## dusA, tRNA-dihydrouridine(20/20a) synthase in Pseudomonas aeruginosa

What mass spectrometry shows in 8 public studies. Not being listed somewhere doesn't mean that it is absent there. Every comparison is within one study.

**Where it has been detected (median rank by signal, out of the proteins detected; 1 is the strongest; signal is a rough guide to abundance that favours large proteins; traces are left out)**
* cultured cells (Pseudomonas aeruginosa with Pseudomonas phage WCHPA-P1); rank 950 of 3400 (1 study)
* cultured cells (Pseudomonas aeruginosa with Pseudomonas phage phiKZ); rank 1400 of 3000 (2 studies, 1300 to 1600)
* cultured cells; rank 1800 of 3100 (6 studies, 1500 to 2500)